Homo sapiens DAB1 (Disabled homolog 1) [O75553]

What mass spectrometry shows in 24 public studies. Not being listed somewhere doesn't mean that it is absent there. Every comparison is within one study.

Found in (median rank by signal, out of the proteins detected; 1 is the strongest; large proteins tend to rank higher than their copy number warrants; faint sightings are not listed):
- iPSC-derived dopaminergic neurons | no. 2200 of 8800 (1 study)
- dentate gyrus | no. 1700 of 4900 (1 study)
- CA1 region of hippocampus | no. 2600 of 5300 (1 study)
- hippocampal graft (Homo sapiens with Mus musculus) | no. 3900 of 7600 (1 study)
- jejunal enterocytes | no. 3600 of 6200 (1 study)
- jejunal mucosa | no. 3700 of 6400 (1 study)
- A673 cells | no. 3800 of 6300 (1 study)
- cardiac organoids | no. 4000 of 6600 (1 study)
- iPSC-derived cardiomyocytes | no. 4900 of 8500 (2 studies, 3600 to 6300)
- iPSC-derived astrocytes (Homo sapiens with JC polyomavirus) | no. 4900 of 7600 (1 study)
- lymphoma cell lines | no. 6300 of 9100 (1 study)

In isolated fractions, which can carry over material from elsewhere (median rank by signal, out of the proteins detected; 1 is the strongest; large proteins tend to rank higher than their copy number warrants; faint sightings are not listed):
- amniotic fluid, extracellular vesicles | no. 560 of 4100 (2 studies, 500 to 610)
- angular gyrus, sarkosyl-insoluble fraction | no. 1400 of 7500 (1 study)

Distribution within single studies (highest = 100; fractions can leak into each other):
- bone cancer cell lines 100, autonomic ganglia cancer cell lines 3, soft tissue cancer cell lines 2, kidney cancer cell lines 2, down to pleura cancer cell lines 2
- CAL-51 cells 100, HCC1143 cells 29, T47D cells 24, BT-20 cells 22, down to HCC38 cells 19
- 697 cells 100, COG-LL-402h cells 95, BE-13 cells 55, ALL-SIL cells 50, down to COG-LL-356h cells 3

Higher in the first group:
- 10-week cortical organoids differentiated from human induced pluripotent stem cells vs human induced pluripotent stem cells (UCLiOO017-A-1 line); cortical organoids (IDMA medium) vs undifferentiated iPSCs: quantified only in IDMA organoid (n=3)
- human iPSC-derived (KOLF2.1J) neurons differentiated for 21 days; H1N1 (MOI 5, 48 h) vs mock infection: 1.6x (n=3)
- human Ff-I01 iPSCs differentiated into hepatocyte-like cells in 2D culture; day 4 of differentiation vs day 0 iPSCs: 2.5x (n=2)
- human Ff-I01 iPSCs differentiated into hepatocyte-like cells in 2D culture; day 7 of differentiation vs day 0 iPSCs: 1.6x (n=3)

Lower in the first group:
- human CHLA-10 Ewing sarcoma cells with doxycycline-inducible EWSR1-FLI1 shRNA; doxycycline-induced EWSR1-FLI1 knockdown vs untreated: 1.8x (n=3)
- human EW-1 Ewing sarcoma cells with doxycycline-inducible EWSR1-FLI1 shRNA; doxycycline-induced EWSR1-FLI1 knockdown vs untreated: 1.8x (n=3)
- human EW-3 Ewing sarcoma cells with doxycycline-inducible EWSR1-ERG shRNA; doxycycline-induced EWSR1-ERG knockdown vs untreated: 2.1x (n=3)
- H9 human embryonic stem cells differentiating into induced neurons by NGN2 induction; day 1 vs day 0 of neuronal differentiation: 1.6x (n=2)
- H9 human embryonic stem cells differentiating into induced neurons by NGN2 induction; day 2 vs day 0 of neuronal differentiation: 1.7x (n=2)
- H9 human embryonic stem cells differentiating into induced neurons by NGN2 induction; day 4 vs day 0 of neuronal differentiation: 2.7x (n=2)
- H9 human embryonic stem cells differentiating into induced neurons by NGN2 induction; day 6 vs day 0 of neuronal differentiation: 3.1x (n=2); this study has 3 more such comparisons
- small extracellular vesicles from the supernatant of human iPSC-derived astrocytes; JC polyomavirus infection (day 28) vs mock infection: 2.1x (n=4)
- human induced pluripotent stem cells differentiated into keratinocytes in culture; day 17 of differentiation vs day 0: quantified only in Day 0 (n=5)
- human KOLF2.1J iPSCs differentiated into neurons in culture; day 3 of neuronal differentiation vs undifferentiated iPSCs: 2.5x (n=5)
- human KOLF2.1J iPSCs differentiated into neurons in culture; day 7 of neuronal differentiation vs undifferentiated iPSCs: quantified only in day 0 (n=5)
- human KOLF2.1J iPSCs differentiated into neurons in culture; day 10 of neuronal differentiation vs undifferentiated iPSCs: 3.4x (n=5)
- human KOLF2.1J iPSCs differentiated into neurons in culture; day 14 of neuronal differentiation vs undifferentiated iPSCs: 2.3x (n=5)
- human KOLF2.1J iPSCs differentiated into neurons in culture; day 21 of neuronal differentiation vs undifferentiated iPSCs: 2x (n=5)
- human Ff-I01 iPSCs differentiated into hepatocyte-like cells in 2D culture; day 11 of differentiation vs day 0 iPSCs: 1.6x (n=3)
- human RD-ES Ewing sarcoma cells with doxycycline-inducible EWSR1-FLI1 shRNA; doxycycline-induced EWSR1-FLI1 knockdown vs untreated: 8.6x (n=3)
- human SK-ES-1 Ewing sarcoma cells with doxycycline-inducible EWSR1-FLI1 shRNA; doxycycline-induced EWSR1-FLI1 knockdown vs untreated: 2.5x (n=3)